Metabolites in young wild-type rice (Oryza sativa, Kitaake) leaves under control conditions

The fourth leaf was harvested from 8-day-old wild-type Kitaake rice plants 6 h after transfer to Murashige and Skoog nutrient solution without added salt. These plants served as the unstressed wild-type reference in a study of myo-inositol 3-phosphate synthase overexpression and salt tolerance. Metabolites were measured by gas chromatography–time-of-flight mass spectrometry after methoxyamination and trimethylsilylation, which detects mainly sugars, organic acids, amino acids and other small polar compounds.

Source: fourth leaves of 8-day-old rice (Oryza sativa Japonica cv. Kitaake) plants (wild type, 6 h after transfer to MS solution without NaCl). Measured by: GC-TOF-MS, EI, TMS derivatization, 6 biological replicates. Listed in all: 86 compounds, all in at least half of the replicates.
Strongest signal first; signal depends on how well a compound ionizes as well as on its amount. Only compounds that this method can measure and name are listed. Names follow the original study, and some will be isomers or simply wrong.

Sucrose; Phosphoric acid; Glycine; Glucose; Asparagine; Pyroglutamic acid; Proline; myo-Inositol; Malic acid; Palmitic acid; Allantoin; Fructose; Glutamine; Isocitric acid; Putrescine; Alanine; Glycerol 3-phosphate.
Phosphoethanolamine; Lactic acid; Ribose; Valine; Glucose 6-phosphate; Threonic acid; Aspartic acid; Linoleic acid; Methionine; Stigmasterol; Fructose 6-phosphate; Lysine; Lumichrome; Shikimic acid; Isoleucine; Tyrosine; Phenylalanine.
Malonic acid; Ornithine; Nicotianamine; 2-Hydroxypyridine; Pipecolic acid; beta-Sitosterol; 3-Aminopiperidin-2-one; beta-Alanine; Arabinose; alpha-Linolenic acid; Gluconic acid; Saccharic acid; myo-Inositol 1-phosphate; Tryptophan; Fumaric acid; Xylose; 4-Aminobutyric acid.
Glutamic acid; Sinapic acid; Gluconolactone; Galacturonic acid; Pantothenic acid; Citric acid; 2-Oxoglutaric acid; AMP; Trehalose; Leucine; Quinic acid; Phytol; Homoserine; 1-Aminocyclopropanecarboxylic acid; Octacosanoic acid; Histidine; Glyceric acid.
Tryptamine; Nicotinic acid; 1,3-Diaminopropane; Glycolic acid; alpha-Tocopherol; Serotonin; Succinic acid; Spermidine; Triacontanoic acid; Arginine; Raffinose; Galactinol; Cystine; Aconitic acid; Isomaltose; Caffeic acid; Suberic acid.
Glutaric acid.

Sucrose and glucose lead the list, together with amino acids such as glycine, asparagine and proline. The high glycine fits the photorespiratory glycine pool of illuminated C3 leaves. Free phosphate ranks near the top, which is typical of this derivatization method.